## xdhC, Putative xanthine dehydrogenase iron-sulfur-binding subunit XdhC, Escherichia coli [Q46801]

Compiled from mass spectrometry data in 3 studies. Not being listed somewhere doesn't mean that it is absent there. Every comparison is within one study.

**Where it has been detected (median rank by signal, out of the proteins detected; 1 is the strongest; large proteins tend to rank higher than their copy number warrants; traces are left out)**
- cultured cells; #1400 of 2200 (2 studies, 1000 to 1700)
- biofilm; #1800 of 2600 (1 study)

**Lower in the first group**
- tolC ybjP double deletion vs wild type, stationary phase [Escherichia coli BW25113 cells grown in Mueller Hinton broth, stationary phase]: 3.2× (n=3)